## Homeobox protein GBX-2 (GBX2), Homo sapiens

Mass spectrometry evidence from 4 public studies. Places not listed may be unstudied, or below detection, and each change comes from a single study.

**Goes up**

* human Calu-3 lung adenocarcinoma cells | ancestral SARS-CoV-2 (7 days) vs UV-inactivated ancestral virus | 2.3-fold (n=3)
* human JMSU1 bladder cancer cells | erdafitinib-resistant vs parental | quantified only in resistant (n=3)

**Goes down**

* human iPSC-derived cells carrying doxycycline-inducible NGN2, cultured feeder-free | day 7 of neuronal induction vs undifferentiated iPSCs | quantified only in iPSC (n=3)
* human iPSC-derived cells carrying doxycycline-inducible NGN2, cultured feeder-free | day 14 of neuronal induction vs undifferentiated iPSCs | quantified only in iPSC (n=3)
* human PANC-1 pancreatic cancer cells | RMC-7977 (24 h) vs DMSO | 4.1-fold (n=3)